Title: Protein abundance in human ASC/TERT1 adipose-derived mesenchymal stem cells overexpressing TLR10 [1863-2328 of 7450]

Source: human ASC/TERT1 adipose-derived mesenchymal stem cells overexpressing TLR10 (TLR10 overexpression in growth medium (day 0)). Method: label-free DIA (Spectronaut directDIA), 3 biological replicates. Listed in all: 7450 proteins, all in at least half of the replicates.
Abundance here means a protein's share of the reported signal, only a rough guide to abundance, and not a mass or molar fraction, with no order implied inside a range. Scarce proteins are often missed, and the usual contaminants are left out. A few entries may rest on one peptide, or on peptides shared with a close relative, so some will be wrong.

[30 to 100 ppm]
AAGAB (Alpha- and gamma-adaptin-binding protein p34); ABCA8 (ABC-type organic anion transporter ABCA8); ABHD10 (Palmitoyl-protein thioesterase ABHD10, mitochondrial); ABRAXAS2 (BRISC complex subunit Abraxas 2); ACACA (Acetyl-CoA carboxylase 1); ACAD9 (Complex I assembly factor ACAD9, mitochondrial); ACADSB (Short/branched chain specific acyl-CoA dehydrogenase, mitochondrial); ACOX1 (Peroxisomal acyl-coenzyme A oxidase 1); ACP2 (Lysosomal acid phosphatase); ACTR10 (Actin-related protein 10); ADCY3 (Adenylate cyclase type 3); ADH1B (All-trans-retinol dehydrogenase [NAD(+)] ADH1B); ADRM1 (Proteasomal ubiquitin receptor ADRM1); ADSL (Adenylosuccinate lyase); AGK (Acylglycerol kinase, mitochondrial); AIDA (Axin interactor, dorsalization-associated protein); AKAP10 (A-kinase anchor protein 10, mitochondrial); AKT1S1 (Proline-rich AKT1 substrate 1); ALAD (Delta-aminolevulinic acid dehydratase); ALDH3A2 (Aldehyde dehydrogenase family 3 member A2); ALG5 (Dolichyl-phosphate beta-glucosyltransferase); AMOT (Angiomotin).
ANKHD1 (Ankyrin repeat and KH domain-containing protein 1); AP3S1 (AP-3 complex subunit sigma-1); APIP (Methylthioribulose-1-phosphate dehydratase); APOL2 (Apolipoprotein L2); APPL2 (DCC-interacting protein 13-beta); ARAP1 (Arf-GAP with Rho-GAP domain, ANK repeat and PH domain-containing protein 1); ARFGEF1 (Brefeldin A-inhibited guanine nucleotide-exchange protein 1); ARFIP1 (Arfaptin-1); ARGLU1 (Arginine and glutamate-rich protein 1); ARHGEF2 (Rho guanine nucleotide exchange factor 2); ARLN (Sarcoplasmic/endoplasmic reticulum calcium ATPase regulator ARLN); ARPP19 (cAMP-regulated phosphoprotein 19); ARSA (Arylsulfatase A); ASMTL (Probable bifunctional dTTP/UTP pyrophosphatase/methyltransferase protein); ATAD1 (Outer mitochondrial transmembrane helix translocase); ATF1 (Cyclic AMP-dependent transcription factor ATF-1); ATOX1 (Copper transport protein ATOX1); ATP13A1 (Endoplasmic reticulum transmembrane helix translocase); ATP1B3 (Sodium/potassium-transporting ATPase subunit beta-3); ATP2C1 (Calcium-transporting ATPase type 2C member 1); ATP5MJ (ATP synthase F(0) complex subunit j, mitochondrial); ATP5PO (ATP synthase peripheral stalk subunit OSCP, mitochondrial).
ATP6V0A1 (V-type proton ATPase 116 kDa subunit a 1); ATP6V1F (V-type proton ATPase subunit F); BABAM2 (BRISC and BRCA1-A complex member 2); BAG6 (Large proline-rich protein BAG6); BARGIN/SH3BP1 (Bargin); BCLAF1 (Bcl-2-associated transcription factor 1); BCS1L (Mitochondrial chaperone BCS1); BICC1 (Protein bicaudal C homolog 1); BICRA (BRD4-interacting chromatin-remodeling complex-associated protein); BID (BH3-interacting domain death agonist); BIN1 (Myc box-dependent-interacting protein 1); BLOC1S1 (Biogenesis of lysosome-related organelles complex 1 subunit 1); BNIP1 (Vesicle transport protein SEC20); BOP1 (Ribosome biogenesis protein BOP1); BYSL (Bystin); BZW2 (eIF5-mimic protein 1); C6orf120 (UPF0669 protein C6orf120); CARS2 (Probable cysteine--tRNA ligase, mitochondrial); CCAR1 (Cell division cycle and apoptosis regulator protein 1); CCDC93 (Coiled-coil domain-containing protein 93); CD2AP (CD2-associated protein); CD46 (Membrane cofactor protein).
CDC42EP4 (Cdc42 effector protein 4); CDK6 (Cyclin-dependent kinase 6); CEP152 (Centrosomal protein of 152 kDa); CFAP20 (Cilia- and flagella-associated protein 20); CHCHD1 (Small ribosomal subunit protein mS37); CHMP5 (Charged multivesicular body protein 5); CHORDC1 (Cysteine and histidine-rich domain-containing protein 1); CHTOP (Chromatin target of PRMT1 protein); CIAPIN1 (Anamorsin); CLIP2 (CAP-Gly domain-containing linker protein 2); CLPP (ATP-dependent Clp protease proteolytic subunit, mitochondrial); CLPTM1 (Putative lipid scramblase CLPTM1); CMBL (Carboxymethylenebutenolidase homolog); CMC2 (COX assembly mitochondrial protein 2 homolog); CNOT10 (CCR4-NOT transcription complex subunit 10); CNPY3 (Protein canopy homolog 3); CNTNAP1 (Contactin-associated protein 1); COA3 (Cytochrome c oxidase assembly factor 3 homolog, mitochondrial); COG6 (Conserved oligomeric Golgi complex subunit 6); COL5A2 (Collagen alpha-2(V) chain); COL5A3 (Collagen alpha-3(V) chain); COMMD9 (COMM domain-containing protein 9).
COPG2 (Coatomer subunit gamma-2); COPS6 (COP9 signalosome complex subunit 6); COPS7A (COP9 signalosome complex subunit 7a); COPZ2 (Coatomer subunit zeta-2); COX5A (Cytochrome c oxidase subunit 5A, mitochondrial); COX6A1 (Cytochrome c oxidase subunit 6A1, mitochondrial); CPD (Carboxypeptidase D); CPOX (Oxygen-dependent coproporphyrinogen-III oxidase, mitochondrial); CPQ (Carboxypeptidase Q); CPSF3 (Cleavage and polyadenylation specificity factor subunit 3); CPSF7 (Cleavage and polyadenylation specificity factor subunit 7); CPT1A (Carnitine O-palmitoyltransferase 1, liver isoform); CPT2 (Carnitine O-palmitoyltransferase 2, mitochondrial); CRK (Adapter molecule crk); CRYL1 (Lambda-crystallin homolog); CST3 (Cystatin-C); CSTF1 (Cleavage stimulation factor subunit 1); CSTF2 (Cleavage stimulation factor subunit 2); CUL3 (Cullin-3); CUX1 (Protein CASP); CYB5R1 (NADH-cytochrome b5 reductase 1); CYRIB (CYFIP-related Rac1 interactor B).
DAD1 (Dolichyl-diphosphooligosaccharide--protein glycosyltransferase subunit DAD1); DAP3 (Small ribosomal subunit protein mS29); DCTN4 (Dynactin subunit 4); DCTN5 (Dynactin subunit 5); DDRGK1 (DDRGK domain-containing protein 1); DDX18 (ATP-dependent RNA helicase DDX18); DDX19A (ATP-dependent RNA helicase DDX19A); DDX27 (Probable ATP-dependent RNA helicase DDX27); DDX42 (ATP-dependent RNA helicase DDX42); DECR2 (Peroxisomal 2,4-dienoyl-CoA reductase [(3E)-enoyl-CoA-producing]); DFFA (DNA fragmentation factor subunit alpha); DHX57 (Putative ATP-dependent RNA helicase DHX57); DIS3 (Exosome complex exonuclease RRP44); DNAJC13 (DnaJ homolog subfamily C member 13); DNAJC8 (DnaJ homolog subfamily C member 8); DNPH1 (5-hydroxymethyl-dUMP N-hydrolase); DOCK7 (Dedicator of cytokinesis protein 7); DST (Dystonin); DUT (Deoxyuridine 5'-triphosphate nucleotidohydrolase, mitochondrial); DYNLT1 (Dynein light chain Tctex-type 1); EBP (3-beta-hydroxysteroid-Delta(8),Delta(7)-isomerase); EIF1AX (Eukaryotic translation initiation factor 1A, X-chromosomal).
EIF2B3 (Translation initiation factor eIF2B subunit gamma); EIF2B5 (Translation initiation factor eIF2B subunit epsilon); ELMO2 (Engulfment and cell motility protein 2); EMC6 (ER membrane protein complex subunit 6); EML2 (Echinoderm microtubule-associated protein-like 2); EML3 (Echinoderm microtubule-associated protein-like 3); ENDOG (Endonuclease G, mitochondrial); ENOPH1 (Enolase-phosphatase E1); EPN1 (Epsin-1); ERC1 (ELKS/Rab6-interacting/CAST family member 1); ERI3 (ERI1 exoribonuclease 3); ESYT2 (Extended synaptotagmin-2); EXOC1 (Exocyst complex component 1); FAF1 (FAS-associated factor 1); FAM91A1 (Protein FAM91A1); FDXR (NADPH:adrenodoxin oxidoreductase, mitochondrial); FEN1 (Flap endonuclease 1); FKBP14 (Peptidyl-prolyl cis-trans isomerase FKBP14); FKBP15 (FK506-binding protein 15); FKBP8 (Peptidyl-prolyl cis-trans isomerase FKBP8); FLOT2 (Flotillin-2); FNTA (Protein farnesyltransferase/geranylgeranyltransferase type-1 subunit alpha).
FTH1 (Ferritin heavy chain); FTSJ3 (pre-rRNA 2'-O-ribose RNA methyltransferase FTSJ3); FYCO1 (FYVE and coiled-coil domain-containing protein 1); G6PC3 (Glucose-6-phosphatase 3); GALM (Galactose mutarotase); GATD1 (Glutamine amidotransferase-like class 1 domain-containing protein 1); GATD3 (Glutamine amidotransferase-like class 1 domain-containing protein 3, mitochondrial); GBF1 (Golgi-specific brefeldin A-resistance guanine nucleotide exchange factor 1); GBP2 (Guanylate-binding protein 2); GCDH (Glutaryl-CoA dehydrogenase, mitochondrial); GIGYF2 (GRB10-interacting GYF protein 2); GLIPR2 (Golgi-associated plant pathogenesis-related protein 1); GLS (Glutaminase kidney isoform, mitochondrial); GLYR1 (Cytokine-like nuclear factor N-PAC); GMDS (GDP-mannose 4,6 dehydratase); GMFB (Glia maturation factor beta); GMPR2 (GMP reductase 2); GNB4 (Guanine nucleotide-binding protein subunit beta-4); GNL1 (Guanine nucleotide-binding protein-like 1); GNPDA2 (Glucosamine-6-phosphate deaminase 2); GNPNAT1 (Glucosamine 6-phosphate N-acetyltransferase); GOLGA2 (Golgin subfamily A member 2).
GOLGA3 (Golgin subfamily A member 3); GORASP2 (Golgi reassembly-stacking protein 2); GPR107 (Protein GPR107); GSDMD (Gasdermin-D); GTF2F2 (General transcription factor IIF subunit 2); GUK1 (Guanylate kinase); GYS1 (Glycogen [starch] synthase, muscle); H1-10 (Histone H1.10); HACD3 (Very-long-chain (3R)-3-hydroxyacyl-CoA dehydratase 3); HDHD2 (Haloacid dehalogenase-like hydrolase domain-containing protein 2); HEATR1 (HEAT repeat-containing protein 1); HEBP1 (Heme-binding protein 1); HEXIM2 (Protein HEXIM2); HIBADH (3-hydroxyisobutyrate dehydrogenase, mitochondrial); HINT2 (Adenosine 5'-monophosphoramidase HINT2); HIP1 (Huntingtin-interacting protein 1); HK2 (Hexokinase-2); HMGN1 (Non-histone chromosomal protein HMG-14); HSDL2 (Hydroxysteroid dehydrogenase-like protein 2); HSP90AB2P (Putative heat shock protein HSP 90-beta 2); HSPA4L (Heat shock 70 kDa protein 4L); HSPBP1 (Hsp70-binding protein 1).
IFITM2 (Interferon-induced transmembrane protein 2); IFITM3 (Interferon-induced transmembrane protein 3); IFT27 (Intraflagellar transport protein 27 homolog); IGBP1 (Immunoglobulin-binding protein 1); IGF2BP1 (Insulin-like growth factor 2 mRNA-binding protein 1); ILVBL (2-hydroxyacyl-CoA lyase 2); IMP3 (U3 small nucleolar ribonucleoprotein protein IMP3); ITGA3 (Integrin alpha-3); ITGB5 (Integrin beta-5); ITGBL1 (Integrin beta-like protein 1); ITSN1 (Intersectin-1); JTB (Protein JTB); KIAA2013 (Uncharacterized protein KIAA2013); KLC4 (Kinesin light chain 4); LAMC1 (Laminin subunit gamma-1); LIN7C (Protein lin-7 homolog C); LIPA (Lysosomal acid lipase/cholesteryl ester hydrolase); LZTFL1 (Leucine zipper transcription factor-like protein 1); MAGED2 (Melanoma-associated antigen D2); MAGT1 (Dolichyl-diphosphooligosaccharide--protein glycosyltransferase subunit MAGT1); MAN2A1 (Alpha-mannosidase 2); MAOB (Amine oxidase [flavin-containing] B).
MAPK14 (Mitogen-activated protein kinase 14); MAPK3 (Mitogen-activated protein kinase 3); MARCKSL1 (MARCKS-related protein); MCEE (Methylmalonyl-CoA epimerase, mitochondrial); MFF (Mitochondrial fission factor); MGAT2 (Alpha-1,6-mannosyl-glycoprotein 2-beta-N-acetylglucosaminyltransferase); MIX23 (Protein MIX23); MON2 (Protein MON2 homolog); MPRIP (Myosin phosphatase Rho-interacting protein); MPST (3-mercaptopyruvate sulfurtransferase); MRPL13 (Large ribosomal subunit protein uL13m); MRPL17 (Large ribosomal subunit protein bL17m); MRPL22 (Large ribosomal subunit protein uL22m); MRPL3 (Large ribosomal subunit protein uL3m); MRPL35 (Large ribosomal subunit protein bL35m); MRPL43 (Large ribosomal subunit protein mL43); MRPL50 (Large ribosomal subunit protein mL50); MRPS10 (Small ribosomal subunit protein uS10m); MRPS18B (Small ribosomal subunit protein mS40); MRPS22 (Small ribosomal subunit protein mS22); MRPS35 (Small ribosomal subunit protein mS35); MT1E (Metallothionein-1E).
MTHFD1L (Monofunctional C1-tetrahydrofolate synthase, mitochondrial); MTREX (Exosome RNA helicase MTR4); MYLK (Myosin light chain kinase, smooth muscle); MYO1E (Unconventional myosin-Ie); MYO6 (Unconventional myosin-VI); NAT14 (Probable N-acetyltransferase 14); NAXE (NAD(P)H-hydrate epimerase); NBAS (NBAS subunit of NRZ tethering complex); NDRG3 (Protein NDRG3); NDUFB1 (NADH dehydrogenase [ubiquinone] 1 beta subcomplex subunit 1); NDUFB5 (NADH dehydrogenase [ubiquinone] 1 beta subcomplex subunit 5, mitochondrial); NDUFS2 (NADH dehydrogenase [ubiquinone] iron-sulfur protein 2, mitochondrial); NES (Nestin); NFU1 (NFU1 iron-sulfur cluster scaffold homolog, mitochondrial); NHERF1 (Na(+)/H(+) exchange regulatory cofactor NHE-RF1); NHLRC2 (NHL repeat-containing protein 2); NHP2 (H/ACA ribonucleoprotein complex subunit 2); NIBAN1 (Protein Niban 1); NMI (N-myc-interactor); NMT1 (Glycylpeptide N-tetradecanoyltransferase 1); NPEPL1 (Probable aminopeptidase NPEPL1); NQO2 (Ribosyldihydronicotinamide dehydrogenase [quinone]).
NRCAM (Neuronal cell adhesion molecule); NRDC (Nardilysin); NSUN2 (RNA cytosine C(5)-methyltransferase NSUN2); NT5DC2 (5'-nucleotidase domain-containing protein 2); NUP133 (Nuclear pore complex protein Nup133); NUP85 (Nuclear pore complex protein Nup85); ODR4 (Protein odr-4 homolog); OGA (Protein O-GlcNAcase); OPLAH (5-oxoprolinase); OSBPL3 (Oxysterol-binding protein-related protein 3); OSBPL8 (Oxysterol-binding protein-related protein 8); OSBPL9 (Oxysterol-binding protein-related protein 9); OSTF1 (Osteoclast-stimulating factor 1); P3H4 (Endoplasmic reticulum protein SC65); PANK4 (4'-phosphopantetheine phosphatase); PAPSS1 (Bifunctional 3'-phosphoadenosine 5'-phosphosulfate synthase 1); PBXIP1 (Pre-B-cell leukemia transcription factor-interacting protein 1); PCBD1 (Pterin-4-alpha-carbinolamine dehydratase); PCCB (Propionyl-CoA carboxylase beta chain, mitochondrial); PDPR (Pyruvate dehydrogenase phosphatase regulatory subunit, mitochondrial); PEF1 (Peflin); PELP1 (Proline-, glutamic acid- and leucine-rich protein 1).
PES1 (Pescadillo homolog); PFDN6 (Prefoldin subunit 6); PGP (Glycerol-3-phosphate phosphatase); PIN4 (Peptidyl-prolyl cis-trans isomerase NIMA-interacting 4); PLAA (Phospholipase A-2-activating protein); PLCG1 (1-phosphatidylinositol 4,5-bisphosphate phosphodiesterase gamma-1); PLIN2 (Perilipin-2); PLPBP (Pyridoxal phosphate homeostasis protein); PLXNB2 (Plexin-B2); PMM2 (Phosphomannomutase 2); POGLUT3 (Protein O-glucosyltransferase 3); POLR2C (DNA-directed RNA polymerase II subunit RPB3); POTEI (POTE ankyrin domain family member I); PPCS (Phosphopantothenate--cysteine ligase); PPFIBP1 (Liprin-beta-1); PPIE (Peptidyl-prolyl cis-trans isomerase E); PPIG (Peptidyl-prolyl cis-trans isomerase G); PPIL3 (Peptidyl-prolyl cis-trans isomerase-like 3); PPP1CC (Serine/threonine-protein phosphatase PP1-gamma catalytic subunit); PPP3R1 (Calcineurin subunit B type 1); PPP6R3 (Serine/threonine-protein phosphatase 6 regulatory subunit 3); PREB (Guanine nucleotide-exchange factor SEC12).
PRODH2 (Hydroxyproline dehydrogenase); PRPS1 (Ribose-phosphate pyrophosphokinase 1); PRPSAP2 (Phosphoribosyl pyrophosphate synthase-associated protein 2); PRRC2C (Protein PRRC2C); PSIP1 (PC4 and SFRS1-interacting protein); PSMB1 (Proteasome subunit beta type-1); PSMB3 (Proteasome subunit beta type-3); PSMD10 (26S proteasome non-ATPase regulatory subunit 10); PSME3 (Proteasome activator complex subunit 3); PTPN12 (Tyrosine-protein phosphatase non-receptor type 12); PURA (Transcriptional activator protein Pur-alpha); PYCARD (Apoptosis-associated speck-like protein containing a CARD); PYCR2 (Pyrroline-5-carboxylate reductase 2); PYCR3 (Pyrroline-5-carboxylate reductase 3); PYM1 (Partner of Y14 and mago); RAB29 (Ras-related protein Rab-7L1); RAB2A (Ras-related protein Rab-2A); RAB3GAP1 (Rab3 GTPase-activating protein catalytic subunit); RABGAP1 (Rab GTPase-activating protein 1); RABL6 (Rab-like protein 6); RAC1 (Ras-related C3 botulinum toxin substrate 1); RALA (Ras-related protein Ral-A).
RAP1A (Ras-related protein Rap-1A); RAVER1 (Ribonucleoprotein PTB-binding 1); RBFOX2 (RNA binding protein fox-1 homolog 2); RBM25 (RNA-binding protein 25); RBM3 (RNA-binding protein 3); RBMS1 (RNA-binding motif, single-stranded-interacting protein 1); RBMXL1 (RNA binding motif protein, X-linked-like-1); RDH14 (Retinol dehydrogenase 14); RELA (Transcription factor p65); RFLNB (Refilin-B); RHOT1 (Mitochondrial Rho GTPase 1); RNF126 (E3 ubiquitin-protein ligase RNF126); RNF213 (E3 ubiquitin-protein ligase RNF213); RPA1 (Replication protein A 70 kDa DNA-binding subunit); RPA2 (Replication protein A 32 kDa subunit); RPAP3 (RNA polymerase II-associated protein 3); RPF2 (Ribosome production factor 2 homolog); RPRD1B (Regulation of nuclear pre-mRNA domain-containing protein 1B); RPS15 (Small ribosomal subunit protein uS19); RPS26 (Small ribosomal subunit protein eS26); RPS6KA3 (Ribosomal protein S6 kinase alpha-3); RPS6KC1 (Ribosomal protein S6 kinase delta-1).
RRAGC (Ras-related GTP-binding protein C); RRP1 (Ribosomal RNA processing protein 1 homolog A); RRP12 (RRP12-like protein); RRP1B (Ribosomal RNA processing protein 1 homolog B); RRP8 (Ribosomal RNA-processing protein 8); RTP1 (Receptor-transporting protein 1); SAP18 (Histone deacetylase complex subunit SAP18); SASH1 (SAM and SH3 domain-containing protein 1); SCARB1 (Scavenger receptor class B member 1); SCRIB (Protein scribble homolog); SEC24C (Protein transport protein Sec24C); SELENOM (Selenoprotein M); SEPHS1 (Selenide, water dikinase 1); SEPTIN8 (Septin-8); SERPINB8 (Serpin B8); SETD7 (Histone-lysine N-methyltransferase SETD7); SF3B4 (Splicing factor 3B subunit 4); SHC1 (SHC-transforming protein 1); SKIC2 (Superkiller complex protein 2); SLC11A2 (Natural resistance-associated macrophage protein 2); SLC16A3 (Monocarboxylate transporter 4); SLC25A11 (Mitochondrial 2-oxoglutarate/malate carrier protein).
SLC25A12 (Electrogenic aspartate/glutamate antiporter SLC25A12, mitochondrial); SLC25A22 (Mitochondrial glutamate carrier 1); SLC43A3 (Equilibrative nucleobase transporter 1); SMAGP (Small cell adhesion glycoprotein); SMARCA1 (SWI/SNF-related matrix-associated actin-dependent regulator of chromatin subfamily A member 1); SMARCC1 (SWI/SNF complex subunit SMARCC1); SMARCC2 (SWI/SNF complex subunit SMARCC2); SMC1A (Structural maintenance of chromosomes protein 1A); SMU1 (WD40 repeat-containing protein SMU1); SNRNP27 (U4/U6.U5 small nuclear ribonucleoprotein 27 kDa protein); SNRPA (U1 small nuclear ribonucleoprotein A); SNRPB2 (U2 small nuclear ribonucleoprotein B''); SNX27 (Sorting nexin-27); SNX4 (Sorting nexin-4); SOD1 (Superoxide dismutase [Cu-Zn]); SORBS2 (Sorbin and SH3 domain-containing protein 2); SORBS3 (Vinexin); SRRM1 (Serine/arginine repetitive matrix protein 1); SRSF10 (Serine/arginine-rich splicing factor 10); STAT6 (Signal transducer and activator of transcription 6); STAU1 (Double-stranded RNA-binding protein Staufen homolog 1); STIM1 (Stromal interaction molecule 1).
STOM (Stomatin); STX12 (Syntaxin-12); STXBP5 (Syntaxin-binding protein 5); SUPT4H1 (Transcription elongation factor SPT4); SURF4 (Surfeit locus protein 4); SYAP1 (Synapse-associated protein 1); SYNE1 (Nesprin-1); TAOK3 (Serine/threonine-protein kinase TAO3); TBC1D5 (TBC1 domain family member 5); TBCD (Tubulin-specific chaperone D); TBK1 (Serine/threonine-protein kinase TBK1); TCERG1 (Transcription elongation regulator 1); TCIRG1 (V-type proton ATPase 116 kDa subunit a 3); THUMPD1 (THUMP domain-containing protein 1); THUMPD3 (tRNA (guanine(6)-N(2))-methyltransferase THUMP3); THYN1 (Thymocyte nuclear protein 1); TIMM10 (Mitochondrial import inner membrane translocase subunit Tim10); TIMM50 (Mitochondrial import inner membrane translocase subunit TIM50); TIMM8A (Mitochondrial import inner membrane translocase subunit Tim8 A); TM9SF3 (Transmembrane 9 superfamily member 3); TMED2 (Transmembrane emp24 domain-containing protein 2); TMEM115 (Transmembrane protein 115).
TMEM165 (Putative divalent cation/proton antiporter TMEM165); TMEM205 (Transmembrane protein 205); TMEM245 (Transmembrane protein 245); TMEM263 (Transmembrane protein 263); TMTC3 (Protein O-mannosyl-transferase TMTC3); TMX3 (Protein disulfide-isomerase TMX3); TOLLIP (Toll-interacting protein); TRAPPC2L (Trafficking protein particle complex subunit 2-like protein); TRIM16 (Tripartite motif-containing protein 16); TRIM21 (E3 ubiquitin-protein ligase TRIM21); TRIP11 (Thyroid receptor-interacting protein 11); TRIP6 (Thyroid receptor-interacting protein 6); TRPM4 (Transient receptor potential cation channel subfamily M member 4); TRPV2 (Transient receptor potential cation channel subfamily V member 2); TSFM (Elongation factor Ts, mitochondrial); TSN (Translin); UBE2D1/UBE2D4 (Ubiquitin-conjugating enzyme E2 D1); UBE2K (Ubiquitin-conjugating enzyme E2 K); UBE3A (Ubiquitin-protein ligase E3A); UBLCP1 (Ubiquitin-like domain-containing CTD phosphatase 1); UBQLN2 (Ubiquilin-2); UCHL5 (Ubiquitin carboxyl-terminal hydrolase isozyme L5).
UFC1 (Ubiquitin-fold modifier-conjugating enzyme 1); UFD1 (Ubiquitin recognition factor in ER-associated degradation protein 1); UMPS (Uridine 5'-monophosphate synthase); UNC45A (Protein unc-45 homolog A); UQCRB (Cytochrome b-c1 complex subunit 7); USP15 (Ubiquitin carboxyl-terminal hydrolase 15); USP39 (Ubiquitin carboxyl-terminal hydrolase 39); UTP14A (U3 small nucleolar RNA-associated protein 14 homolog A); VAMP5 (Vesicle-associated membrane protein 5); VAT1L (Synaptic vesicle membrane protein VAT-1 homolog-like); VPS28 (Vacuolar protein sorting-associated protein 28 homolog); VPS35L (VPS35 endosomal protein-sorting factor-like); VPS36 (Vacuolar protein-sorting-associated protein 36); VPS51 (Vacuolar protein sorting-associated protein 51 homolog); WASF2 (Actin-binding protein WASF2); WASHC2A (WASH complex subunit 2A); WASHC3 (WASH complex subunit 3); WASHC5 (WASH complex subunit 5); WDR18 (WD repeat-containing protein 18); WDR26 (WD repeat-containing protein 26); WIPF1 (WAS/WASL-interacting protein family member 1); YKT6 (Synaptobrevin homolog YKT6).
YTHDF3 (YTH domain-containing family protein 3); ZFYVE19 (Abscission/NoCut checkpoint regulator); ZNF207 (BUB3-interacting and GLEBS motif-containing protein ZNF207); ZNF326 (DBIRD complex subunit ZNF326).